Staphylococcus aureus SAUSA300_2384 (Putative Na+/H+ antiporter)

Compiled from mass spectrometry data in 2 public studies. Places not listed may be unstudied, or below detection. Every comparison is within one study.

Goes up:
* Staphylococcus aureus USA300 JE2 cultures in BHI broth; cefazolin (16 µg/mL) vs untreated: 4.1x (n=3)

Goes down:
* cells of Staphylococcus aureus USA300 LAC grown in TSB; 6 h vs 3 h of growth: 1.8x (n=4)
* cells of Staphylococcus aureus USA300 LAC grown in TSB; 16 h vs 3 h of growth: 2.3x (n=4)